## C13B4.1 DOMON domain-containing protein, Caenorhabditis elegans

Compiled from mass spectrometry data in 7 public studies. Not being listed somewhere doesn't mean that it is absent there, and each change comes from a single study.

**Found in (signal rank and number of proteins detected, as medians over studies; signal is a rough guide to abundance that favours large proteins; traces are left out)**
• young adult: no. 2400 of 5400 (1 study)
• whole animal: no. 3100 of 5500 (2 studies, 2600 to 3600)
• whole organism: no. 3500 of 5100 (3 studies, 3000 to 3600)

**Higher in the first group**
• vhl-1(ok161) mutant vs wild type [young adult Caenorhabditis elegans worms]: 2.4-fold (n=3)
• cisplatin (300 ug/ml, 6 h) vs untreated [1-day-old adult Caenorhabditis elegans wild-type worms]: 1.3-fold (n=4)

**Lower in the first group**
• daf-2(e1370) vs wild type, both at day 15 of adulthood [whole adult C. elegans worms]: quantified only in WT day 15 (n=4)